# Cytoskeleton-associated protein 4 (Ckap4), Rattus norvegicus

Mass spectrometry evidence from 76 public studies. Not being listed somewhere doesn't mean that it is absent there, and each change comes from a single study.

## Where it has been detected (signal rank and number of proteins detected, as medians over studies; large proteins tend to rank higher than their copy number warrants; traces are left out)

- RCS cells  #34 of 3400 (1 study)
- R28 cells  #54 of 4200 (1 study)
- cardiac fibroblasts  #65 of 2800 (1 study)
- biotube graft  #62 of 1600 (1 study)
- cardiomyocyte-neuron co-culture  #110 of 2500 (1 study)
- bone marrow mesenchymal stromal cells  #190 of 7300 (1 study)
- cardiomyocytes  #190 of 4000 (3 studies, 150 to 190)
- atrial cardiomyocytes  #280 of 4400 (1 study)
- skin  #120 of 780 (1 study)
- primitive heart tube  #400 of 7100 (1 study)
- INS-1E cells  #420 of 6300 (2 studies, 340 to 510)
- Sertoli cells  #360 of 4400 (1 study)
- cultured neuronal cells  #460 of 6300 (1 study)
- astrocytes  #290 of 2200 (2 studies, 200 to 370)
- PC12 cells  #420 of 3600 (1 study)
- C6 cells  #220 of 770 (1 study)
- lung  #720 of 7600 (2 studies, 710 to 720)
- cortical neurons  #480 of 3300 (2 studies, 360 to 590)
- heart primordium  #710 of 7200 (1 study)
- neurointermediate lobe of pituitary  #730 of 7400 (2 studies, 470 to 990)
- periodontal ligament  #120 of 190 (1 study)
- prostate  #540 of 3900 (1 study)
- right atrium  #840 of 5700 (1 study)
- left atrium  #850 of 5600 (1 study)
- left ventricle  #860 of 5400 (1 study)
- glomerulus  #960 of 6200 (1 study)
- kidney tubules  #1100 of 5900 (1 study)
- cochlea  #640 of 2000 (1 study)
- oligodendrocyte precursor cells  #920 of 3400 (1 study)
- right ventricle  #1200 of 5300 (1 study)
- heart left ventricle  #930 of 3300 (4 studies, 420 to 1300)
- spinal cord  #1300 of 6700 (2 studies, 120 to 2500)
- submandibular gland  #1100 of 4700 (1 study)
- heart  #1100 of 4400 (7 studies, 370 to 2500)
- skeletal muscle  #970 of 3400 (1 study)
- kidney  #1300 of 6200 (4 studies, 860 to 1700)
- medial prefrontal cortex  #1300 of 4500 (1 study)
- cerebellum molecular layer  #1400 of 5100 (1 study)
- ovary  #960 of 2400 (1 study)
- colon  #910 of 1800 (1 study)
- cerebral cortex  #1500 of 3900 (1 study)
- INS-1 cells  #1700 of 5000 (1 study)
- brain  #2100 of 6100 (2 studies, 1400 to 2900)
- hippocampus  #2100 of 5600 (5 studies, 780 to 3100)
- trigeminal ganglion  #2000 of 4800 (1 study)
- liver  #1900 of 4100 (5 studies, 1000 to 2900)
- cerebellar white matter  #2300 of 4900 (1 study)
- frontal cortex  #2600 of 5800 (2 studies, 2500 to 2600)
- medial amygdala  #2400 of 4500 (1 study)
- testis  #2500 of 4400 (2 studies, 2100 to 2800)
- spermatids  #2700 of 4200 (1 study)

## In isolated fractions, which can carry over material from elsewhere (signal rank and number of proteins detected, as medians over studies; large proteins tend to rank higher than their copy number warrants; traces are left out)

- L6 myoblasts, membranes  #38 of 6200 (1 study)
- INS-1E cells, membranes  #240 of 9300 (1 study)
- right ventricle, mitochondria  #150 of 2500 (1 study)
- cardiomyocytes, membranes and myofilaments  #140 of 1500 (1 study)
- kidney, mitochondria  #150 of 810 (1 study)
- hippocampus, synaptoneurosomes  #760 of 3800 (1 study)
- INS-1E cells, nucleus  #1300 of 9300 (1 study)
- frontal cortex, synaptosomes  #1200 of 6700 (1 study)

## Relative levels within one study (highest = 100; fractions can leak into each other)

- lung 100, skeletal muscle 68, kidney 59, testis 17
- tumor cell spheroids 100, angiotumoroids 80, microvascular fragment spheroids 46
- fractions of INS-1E cells: membranes 100, whole 43, nucleus 21

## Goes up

- angiotumoroids of primary rat breast tumor cells co-cultured with adipose-derived microvascular fragments in low-attachment culture vs spheroids of rat adipose-derived microvascular fragments grown in low-attachment culture; angiotumoroid (tumor cells plus microvascular fragments) vs microvascular fragment spheroid: 1.8× (n=4)
- liver of adult female Wistar rats; pregnancy (day 18 of gestation) vs non-pregnant: 1.6× (n=7)

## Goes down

- membrane-enriched fraction of rat L6 myoblast cell line differentiated into myotubes; 3 days of differentiation vs undifferentiated myoblasts: 1.7× (n=3)
- membrane-enriched fraction of rat L6 myoblast cell line differentiated into myotubes; 7-day myotubes vs undifferentiated myoblasts: 2.2× (n=3)

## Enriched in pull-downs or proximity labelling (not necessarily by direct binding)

- RNA-interactome-capture pull-downs from cultured neonatal rat cardiomyocytes; UV crosslinked vs non-crosslinked, phenylephrine-treated cells: 2.6× (n=2)
- streptavidin pull-downs of pacSph-labelled sphingolipid-protein complexes from Sgpl1-knockout rat Ins1E cells; UV crosslinking vs no UV, after pacSph labelling: 5.9× (n=4, technical repeats)
- RFP-Trap pull-downs from neonatal rat ventricular myocytes; PDE3A1-mCherry pull-down vs mCherry alone: 3.6× (n=3)

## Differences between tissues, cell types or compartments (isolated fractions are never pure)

- Rattus norvegicus; cardiac fibroblasts vs cardiomyocytes: 2× higher (n=3)
- femoral bone tissue of rats; defect callus with scaffold vs contralateral bone, non-diabetic rats, 21 days: 1.9× higher (n=4)
- femoral bone tissue of rats; defect callus with scaffold vs contralateral bone, diabetic rats, 21 days: 1.5× higher (n=4)
- Rattus norvegicus INS-1E cells; membrane fraction vs total lysate: 1.8× higher (n=3)
- Rattus norvegicus INS-1E cells; nucleus vs total lysate: 2.1× lower (n=3)
- Rattus norvegicus; kidney vs liver: 3.4× higher (n=3)
- Rattus norvegicus; lung vs kidney: 1.6× higher (n=4)
- Rattus norvegicus; testis vs kidney: 3.5× lower (n=4)